Oryctolagus cuniculus VPS35, Vacuolar protein sorting-associated protein 35

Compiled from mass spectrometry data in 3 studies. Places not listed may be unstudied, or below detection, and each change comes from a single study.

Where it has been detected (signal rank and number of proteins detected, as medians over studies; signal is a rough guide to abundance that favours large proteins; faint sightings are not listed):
  heart left ventricle; rank 570 of 4300 (1 study)
  liver (Oryctolagus cuniculus with Rabbit haemorrhagic disease virus); rank 650 of 1200 (1 study)

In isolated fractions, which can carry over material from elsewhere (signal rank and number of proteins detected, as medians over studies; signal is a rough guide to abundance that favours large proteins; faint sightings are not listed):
  brain, extracellular vesicles; rank 300 of 1600 (1 study)